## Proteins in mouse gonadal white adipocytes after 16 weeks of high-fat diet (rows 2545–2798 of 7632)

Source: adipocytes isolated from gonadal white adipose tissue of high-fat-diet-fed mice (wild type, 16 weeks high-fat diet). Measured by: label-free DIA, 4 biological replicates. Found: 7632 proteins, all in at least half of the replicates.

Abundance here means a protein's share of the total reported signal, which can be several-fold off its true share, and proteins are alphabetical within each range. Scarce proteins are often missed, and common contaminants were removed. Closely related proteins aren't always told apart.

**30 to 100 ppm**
{"symbol": "Abcd1", "name": "ATP-binding cassette sub-family D member 1"}
{"symbol": "Abcd4", "name": "Lysosomal cobalamin transporter ABCD4"}
{"symbol": "Ablim1", "name": "Actin-binding LIM protein 1"}
{"symbol": "Acsf3", "name": "Malonate--CoA ligase ACSF3, mitochondrial"}
{"symbol": "Acss3", "name": "Acyl-CoA synthetase short-chain family member 3, mitochondrial"}
{"symbol": "Actr1b", "name": "Beta-centractin"}
{"symbol": "Akap10", "name": "A-kinase anchor protein 10, mitochondrial"}
{"symbol": "Akr7a2", "name": "Aflatoxin B1 aldehyde reductase member 2"}
{"symbol": "Ano6", "name": "Anoctamin-6"}
{"symbol": "Ap1s1", "name": "AP-1 complex subunit sigma-1A"}
{"symbol": "Apoc3", "name": "Apolipoprotein C-III"}
{"symbol": "Arap1", "name": "Arf-GAP with Rho-GAP domain, ANK repeat and PH domain-containing protein 1"}
{"symbol": "Arfip1", "name": "Arfaptin-1"}
{"symbol": "Arih1", "name": "E3 ubiquitin-protein ligase ARIH1"}
{"symbol": "Armc8", "name": "Armadillo repeat-containing protein 8"}
{"symbol": "Asns", "name": "Asparagine synthetase [glutamine-hydrolyzing]"}
{"symbol": "Babam2", "name": "BRISC and BRCA1-A complex member 2"}
{"symbol": "Bag1", "name": "BAG family molecular chaperone regulator 1"}
{"symbol": "Bin2", "name": "Bridging integrator 2"}
{"symbol": "Blnk", "name": "B-cell linker protein"}
{"symbol": "Bola2", "name": "BolA-like protein 2"}
{"symbol": "Cad", "name": "Multifunctional protein CAD"}
{"symbol": "Cars1", "name": "Cysteine--tRNA ligase, cytoplasmic"}
{"symbol": "Casp3", "name": "Caspase-3"}
{"symbol": "Cbln1", "name": "Cerebellin-1"}
{"symbol": "Cd300ld3", "name": "CMRF35-like molecule 3"}
{"symbol": "Cdc42bpb", "name": "Serine/threonine-protein kinase MRCK beta"}
{"symbol": "Cdc42ep1", "name": "Cdc42 effector protein 1"}
{"symbol": "Cdh5", "name": "Cadherin-5"}
{"symbol": "Ceacam1", "name": "Cell adhesion molecule CEACAM1"}
{"symbol": "Chmp2b", "name": "Charged multivesicular body protein 2b"}
{"symbol": "Chordc1", "name": "Cysteine and histidine-rich domain-containing protein 1"}
{"symbol": "Clec10a", "name": "C-type lectin domain family 10 member A"}
{"symbol": "Clip1", "name": "CAP-Gly domain-containing linker protein 1"}
{"symbol": "Clpx", "name": "ATP-dependent clpX-like chaperone, mitochondrial"}
{"symbol": "Cluh", "name": "Clustered mitochondria protein homolog"}
{"symbol": "Cma1", "name": "Chymase"}
{"symbol": "Cmtm6", "name": "CKLF-like MARVEL transmembrane domain-containing protein 6"}
{"symbol": "Col14a1", "name": "Collagen alpha-1(XIV) chain"}
{"symbol": "Col6a6", "name": "Collagen alpha-6(VI) chain"}
{"symbol": "Commd8", "name": "COMM domain-containing protein 8"}
{"symbol": "Cops6", "name": "COP9 signalosome complex subunit 6"}
{"symbol": "Cpped1", "name": "Serine/threonine-protein phosphatase CPPED1"}
{"symbol": "Cpsf6", "name": "Cleavage and polyadenylation specificity factor subunit 6"}
{"symbol": "Cracr2a", "name": "EF-hand calcium-binding domain-containing protein 4B"}
{"symbol": "Creb1", "name": "Cyclic AMP-responsive element-binding protein 1"}
{"symbol": "Cryz", "name": "Quinone oxidoreductase"}
{"symbol": "Csnk1a1", "name": "Casein kinase I isoform alpha"}
{"symbol": "Cstf2", "name": "Cleavage stimulation factor subunit 2"}
{"symbol": "Cul1", "name": "Cullin-1"}
{"symbol": "Ddx19a", "name": "ATP-dependent RNA helicase DDX19A"}
{"symbol": "Ddx27", "name": "Probable ATP-dependent RNA helicase DDX27"}
{"symbol": "Ddx46", "name": "Probable ATP-dependent RNA helicase DDX46"}
{"symbol": "Dennd10", "name": "DENN domain-containing protein 10"}
{"symbol": "Denr", "name": "Density-regulated protein"}
{"symbol": "Dera", "name": "Deoxyribose-phosphate aldolase"}
{"symbol": "Dlg1", "name": "Disks large homolog 1"}
{"symbol": "Dmd", "name": "Dystrophin"}
{"symbol": "Dock11", "name": "Dedicator of cytokinesis protein 11"}
{"symbol": "Dock8", "name": "Dedicator of cytokinesis protein 8"}
{"symbol": "Dok2", "name": "Docking protein 2"}
{"symbol": "Dr1", "name": "Protein Dr1"}
{"symbol": "Edf1", "name": "Endothelial differentiation-related factor 1"}
{"symbol": "Egfr", "name": "Epidermal growth factor receptor"}
{"symbol": "Eml2", "name": "Echinoderm microtubule-associated protein-like 2"}
{"symbol": "Engase", "name": "Cytosolic endo-beta-N-acetylglucosaminidase"}
{"symbol": "Entpd5", "name": "Ectonucleoside triphosphate diphosphohydrolase 5"}
{"symbol": "Exoc1", "name": "Exocyst complex component 1"}
{"symbol": "Exoc7", "name": "Exocyst complex component 7"}
{"symbol": "Exoc8", "name": "Exocyst complex component 8"}
{"symbol": "Fblim1", "name": "Filamin-binding LIM protein 1"}
{"symbol": "Fbn2", "name": "Fibrillin-2"}
{"symbol": "Fbxo6", "name": "F-box only protein 6"}
{"symbol": "Fcho2", "name": "F-BAR domain only protein 2"}
{"symbol": "Fdx1", "name": "Adrenodoxin, mitochondrial"}
{"symbol": "Fkbp4", "name": "Peptidyl-prolyl cis-trans isomerase FKBP4"}
{"symbol": "Flad1", "name": "FAD synthase"}
{"symbol": "Fnbp1", "name": "Formin-binding protein 1"}
{"symbol": "Frk", "name": "Tyrosine-protein kinase FRK"}
{"symbol": "Fryl", "name": "FRY like transcription coactivator"}
{"symbol": "Gaa", "name": "Lysosomal alpha-glucosidase"}
{"symbol": "Galc", "name": "Galactocerebrosidase"}
{"symbol": "Gdpd1", "name": "Lysophospholipase D GDPD1"}
{"symbol": "Gps1", "name": "COP9 signalosome complex subunit 1"}
{"symbol": "Gpt2", "name": "Alanine aminotransferase 2"}
{"symbol": "Gstt3", "name": "Glutathione S-transferase theta-3"}
{"symbol": "Gys1", "name": "Glycogen [starch] synthase, muscle"}
{"symbol": "H2-Q7", "name": "H-2 class I histocompatibility antigen, Q7 alpha chain"}
{"symbol": "Hacd3", "name": "Very-long-chain (3R)-3-hydroxyacyl-CoA dehydratase 3"}
{"symbol": "Hook3", "name": "Protein Hook homolog 3"}
{"symbol": "Hrg", "name": "Histidine-rich glycoprotein"}
{"symbol": "Hspa14", "name": "Heat shock 70 kDa protein 14"}
{"symbol": "Icam1", "name": "Intercellular adhesion molecule 1"}
{"symbol": "Igbp1", "name": "Immunoglobulin-binding protein 1"}
{"symbol": "Ighg2b", "name": "Immunoglobulin heavy constant gamma 2B"}
{"symbol": "Iigp1", "name": "Interferon-inducible GTPase 1"}
{"symbol": "Ilf2", "name": "Interleukin enhancer-binding factor 2"}
{"symbol": "Impact", "name": "Protein IMPACT"}
{"symbol": "Itfg1", "name": "T-cell immunomodulatory protein"}
{"symbol": "Kctd12b", "name": "Potassium channel tetramerisation domain containing 12b"}
{"symbol": "Kif1b", "name": "Kinesin-like protein KIF1B"}
{"symbol": "Klc4", "name": "Kinesin light chain 4"}
{"symbol": "Klhdc7a", "name": "Kelch domain-containing protein 7A"}
{"symbol": "Kng1", "name": "Kininogen-1"}
{"symbol": "Kpna3", "name": "Importin subunit alpha-4"}
{"symbol": "Kpna6", "name": "Importin subunit alpha-7"}
{"symbol": "Ktn1", "name": "Kinectin"}
{"symbol": "Lactb", "name": "Serine beta-lactamase-like protein LACTB, mitochondrial"}
{"symbol": "Lamtor2", "name": "Ragulator complex protein LAMTOR2"}
{"symbol": "Lancl1", "name": "Glutathione S-transferase LANCL1"}
{"symbol": "Larp1", "name": "La-related protein 1"}
{"symbol": "Lcmt1", "name": "Leucine carboxyl methyltransferase 1"}
{"symbol": "Ldhd", "name": "Probable D-lactate dehydrogenase, mitochondrial"}
{"symbol": "Letmd1", "name": "LETM1 domain-containing protein 1"}
{"symbol": "Lman2l", "name": "VIP36-like protein"}
{"symbol": "Lonp2", "name": "Lon protease homolog 2, peroxisomal"}
{"symbol": "Lrrc47", "name": "Leucine-rich repeat-containing protein 47"}
{"symbol": "Lrrfip1", "name": "Leucine-rich repeat flightless-interacting protein 1"}
{"symbol": "Lyrm4", "name": "LYR motif-containing protein 4"}
{"symbol": "Map2k2", "name": "Dual specificity mitogen-activated protein kinase kinase 2"}
{"symbol": "Map2k3", "name": "Dual specificity mitogen-activated protein kinase kinase 3"}
{"symbol": "Mapkapk2", "name": "MAP kinase-activated protein kinase 2"}
{"symbol": "Mcm3", "name": "DNA replication licensing factor MCM3"}
{"symbol": "Metap1", "name": "Methionine aminopeptidase 1"}
{"symbol": "Mmab", "name": "Corrinoid adenosyltransferase MMAB"}
{"symbol": "Mob4", "name": "MOB-like protein phocein"}
{"symbol": "Mogat1", "name": "2-acylglycerol O-acyltransferase 1"}
{"symbol": "Mpst", "name": "3-mercaptopyruvate sulfurtransferase"}
{"symbol": "Mrpl11", "name": "Large ribosomal subunit protein uL11m"}
{"symbol": "Mrpl45", "name": "Large ribosomal subunit protein mL45"}
{"symbol": "Mrrf", "name": "Ribosome-recycling factor, mitochondrial"}
{"symbol": "Msl1", "name": "Male-specific lethal 1 homolog"}
{"symbol": "Msr1", "name": "Macrophage scavenger receptor types I and II"}
{"symbol": "Mycbp", "name": "c-Myc-binding protein"}
{"symbol": "Myo18a", "name": "Unconventional myosin-XVIIIa"}
{"symbol": "Myo5a", "name": "Unconventional myosin-Va"}
{"symbol": "Myo6", "name": "Unconventional myosin-VI"}
{"symbol": "Nae1", "name": "NEDD8-activating enzyme E1 regulatory subunit"}
{"symbol": "Naglu", "name": "Alpha-N-acetylglucosaminidase"}
{"symbol": "Ncbp1", "name": "Nuclear cap-binding protein subunit 1"}
{"symbol": "Ndrg3", "name": "Protein NDRG3"}
{"symbol": "Nek7", "name": "Serine/threonine-protein kinase Nek7"}
{"symbol": "Nfkb1", "name": "Nuclear factor NF-kappa-B p105 subunit"}
{"symbol": "Nfs1", "name": "Cysteine desulfurase"}
{"symbol": "Nherf2", "name": "Na(+)/H(+) exchange regulatory cofactor NHE-RF2"}
{"symbol": "Nlrx1", "name": "NLR family member X1"}
{"symbol": "Nnt", "name": "NAD(P) transhydrogenase, mitochondrial"}
{"symbol": "Nt5c2", "name": "Cytosolic purine 5'-nucleotidase"}
{"symbol": "Nt5dc1", "name": "5'-nucleotidase domain-containing protein 1"}
{"symbol": "Nubpl", "name": "Iron-sulfur cluster transfer protein NUBPL"}
{"symbol": "Nucks1", "name": "Nuclear ubiquitous casein and cyclin-dependent kinase substrate 1"}
{"symbol": "Nudcd2", "name": "NudC domain-containing protein 2"}
{"symbol": "Nup210", "name": "Nuclear pore membrane glycoprotein 210"}
{"symbol": "Odr4", "name": "Protein odr-4 homolog"}
{"symbol": "Opa3", "name": "Optic atrophy 3 protein homolog"}
{"symbol": "Osgep", "name": "tRNA N6-adenosine threonylcarbamoyltransferase"}
{"symbol": "Parp14", "name": "Protein mono-ADP-ribosyltransferase PARP14"}
{"symbol": "Pbdc1", "name": "Protein PBDC1"}
{"symbol": "Pfdn6", "name": "Prefoldin subunit 6"}
{"symbol": "Pgm5", "name": "Phosphoglucomutase-like protein 5"}
{"symbol": "Pip4k2c", "name": "Phosphatidylinositol 5-phosphate 4-kinase type-2 gamma"}
{"symbol": "Pkn1", "name": "Serine/threonine-protein kinase N1"}
{"symbol": "Plcd1", "name": "1-phosphatidylinositol 4,5-bisphosphate phosphodiesterase delta-1"}
{"symbol": "Plscr1", "name": "Phospholipid scramblase 1"}
{"symbol": "Poglut1", "name": "Protein O-glucosyltransferase 1"}
{"symbol": "Polr2c", "name": "DNA-directed RNA polymerase II subunit RPB3"}
{"symbol": "Ppp1r21", "name": "Protein phosphatase 1 regulatory subunit 21"}
{"symbol": "Ppp6r3", "name": "Serine/threonine-protein phosphatase 6 regulatory subunit 3"}
{"symbol": "Ppt2", "name": "Lysosomal thioesterase PPT2"}
{"symbol": "Prkaa1", "name": "5'-AMP-activated protein kinase catalytic subunit alpha-1"}
{"symbol": "Prrc2c", "name": "Protein PRRC2C"}
{"symbol": "Psip1", "name": "PC4 and SFRS1-interacting protein"}
{"symbol": "Ptpn12", "name": "Tyrosine-protein phosphatase non-receptor type 12"}
{"symbol": "Ptprm", "name": "Receptor-type tyrosine-protein phosphatase mu"}
{"symbol": "Pwp1", "name": "Periodic tryptophan protein 1 homolog"}
{"symbol": "Pxn", "name": "Paxillin"}
{"symbol": "Rab11fip5", "name": "Rab11 family-interacting protein 5"}
{"symbol": "Rab3gap1", "name": "Rab3 GTPase-activating protein catalytic subunit"}
{"symbol": "Rab3gap2", "name": "Rab3 GTPase-activating protein non-catalytic subunit"}
{"symbol": "Rab3il1", "name": "Guanine nucleotide exchange factor for Rab-3A"}
{"symbol": "Rabgap1", "name": "Rab GTPase-activating protein 1"}
{"symbol": "Rad23a", "name": "UV excision repair protein RAD23 homolog A"}
{"symbol": "Rasa3", "name": "Ras GTPase-activating protein 3"}
{"symbol": "Rbpms", "name": "RNA-binding protein with multiple splicing"}
{"symbol": "Retsat", "name": "All-trans-retinol 13,14-reductase"}
{"symbol": "Rgs10", "name": "Regulator of G-protein signaling 10"}
{"symbol": "Rpl37a", "name": "Large ribosomal subunit protein eL43"}
{"symbol": "Rragc", "name": "Ras-related GTP-binding protein C"}
{"symbol": "Rskr", "name": "Ribosomal protein S6 kinase-related protein"}
{"symbol": "Rufy3", "name": "Protein RUFY3"}
{"symbol": "Scn7a", "name": "Sodium channel protein type 7 subunit alpha"}
{"symbol": "Sec14l1", "name": "SEC14-like protein 1"}
{"symbol": "Sec16a", "name": "Protein transport protein Sec16A"}
{"symbol": "Septin10", "name": "Septin-10"}
{"symbol": "Serinc3", "name": "Serine incorporator 3"}
{"symbol": "Sgce", "name": "Epsilon-sarcoglycan"}
{"symbol": "Sgk3", "name": "Serine/threonine-protein kinase Sgk3"}
{"symbol": "Skap2", "name": "Src kinase-associated phosphoprotein 2"}
{"symbol": "Slc2a4", "name": "Solute carrier family 2, facilitated glucose transporter member 4"}
{"symbol": "Slc5a7", "name": "High affinity choline transporter 1"}
{"symbol": "Sms", "name": "Spermine synthase"}
{"symbol": "Snrpd1", "name": "Small nuclear ribonucleoprotein Sm D1"}
{"symbol": "Snw1", "name": "SNW domain-containing protein 1"}
{"symbol": "Snx17", "name": "Sorting nexin-17"}
{"symbol": "Snx8", "name": "Sorting nexin-8"}
{"symbol": "Son", "name": "Protein SON"}
{"symbol": "Sp100", "name": "Nuclear autoantigen Sp-100"}
{"symbol": "Sp2", "name": "Transcription factor Sp2"}
{"symbol": "Spta1", "name": "Spectrin alpha chain, erythrocytic 1"}
{"symbol": "Srp68", "name": "Signal recognition particle subunit SRP68"}
{"symbol": "Srrm2", "name": "Serine/arginine repetitive matrix protein 2"}
{"symbol": "Stam2", "name": "Signal transducing adapter molecule 2"}
{"symbol": "Stap1", "name": "Signal-transducing adaptor protein 1"}
{"symbol": "Stk24", "name": "Serine/threonine-protein kinase 24"}
{"symbol": "Strn", "name": "Striatin"}
{"symbol": "Stx2", "name": "Syntaxin-2"}
{"symbol": "Stxbp2", "name": "Syntaxin-binding protein 2"}
{"symbol": "Sumf1", "name": "Formylglycine-generating enzyme"}
{"symbol": "Sumf2", "name": "Inactive C-alpha-formylglycine-generating enzyme 2"}
{"symbol": "Sun2", "name": "SUN domain-containing protein 2"}
{"symbol": "Surf1", "name": "Surfeit locus protein 1"}
{"symbol": "Synj2bp", "name": "Synaptojanin-2-binding protein"}
{"symbol": "Syp", "name": "Synaptophysin"}
{"symbol": "Taok3", "name": "Serine/threonine-protein kinase TAO3"}
{"symbol": "Tapbpl", "name": "Tapasin-related protein"}
{"symbol": "Tbc1d15", "name": "TBC1 domain family member 15"}
{"symbol": "Tcerg1", "name": "Transcription elongation regulator 1"}
{"symbol": "Tdp1", "name": "Tyrosyl-DNA phosphodiesterase 1"}
{"symbol": "Tecpr1", "name": "Tectonin beta-propeller repeat-containing protein 1"}
{"symbol": "Tfam", "name": "Transcription factor A, mitochondrial"}
{"symbol": "Thbs1", "name": "Thrombospondin-1"}
{"symbol": "Timm17b", "name": "Mitochondrial import inner membrane translocase subunit Tim17-B"}
{"symbol": "Tmem14c", "name": "Transmembrane protein 14C"}
{"symbol": "Tmem245", "name": "Transmembrane protein 245"}
{"symbol": "Tom1l2", "name": "TOM1-like protein 2"}
{"symbol": "Tomm6", "name": "Mitochondrial import receptor subunit TOM6 homolog"}
{"symbol": "Top2b", "name": "DNA topoisomerase 2-beta"}
{"symbol": "Tpr", "name": "Nucleoprotein TPR"}
{"symbol": "Trappc1", "name": "Trafficking protein particle complex subunit 1"}
{"symbol": "Trappc8", "name": "Trafficking protein particle complex 8"}
{"symbol": "Triap1", "name": "TP53-regulated inhibitor of apoptosis 1"}
{"symbol": "Trim47", "name": "E3 ubiquitin-protein ligase TRIM47"}
{"symbol": "Trp53i11", "name": "Tumor protein p53-inducible protein 11"}
{"symbol": "Tsc1", "name": "Hamartin"}
{"symbol": "Ubl4a", "name": "Ubiquitin-like protein 4A"}
{"symbol": "Ufl1", "name": "E3 UFM1-protein ligase 1"}
{"symbol": "Vbp1", "name": "Prefoldin subunit 3"}
{"symbol": "Vps33a", "name": "Vacuolar protein sorting-associated protein 33A"}
{"symbol": "Vps4a", "name": "Vacuolar protein sorting-associated protein 4A"}
{"symbol": "Vsir", "name": "V-type immunoglobulin domain-containing suppressor of T-cell activation"}
{"symbol": "Wdr91", "name": "WD repeat-containing protein 91"}
{"symbol": "Xpo5", "name": "Exportin-5"}
{"symbol": "Yipf3", "name": "Protein YIPF3"}
{"symbol": "Zc3hc1", "name": "Zinc finger C3HC-type protein 1"}